Bactericidal permeability-increasing protein (Bpi) in Mus musculus

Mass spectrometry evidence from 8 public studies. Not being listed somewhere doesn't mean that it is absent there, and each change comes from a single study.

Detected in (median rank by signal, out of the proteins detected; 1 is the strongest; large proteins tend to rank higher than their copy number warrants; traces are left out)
- sperm | #500 of 4200 (3 studies, 430 to 1100)
- testis | #2200 of 5100 (2 studies, 990 to 3500)
- round spermatids | #3100 of 5200 (1 study)

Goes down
- Tmem232 knockout vs wild type — sperm from the cauda epididymis of 8-week-old male mice — 2.7-fold (n=3)
- NHWD870 (4 mg/kg, 3 weeks) vs untreated — testis of six-week-old male C57 mice — 1.4-fold (n=3)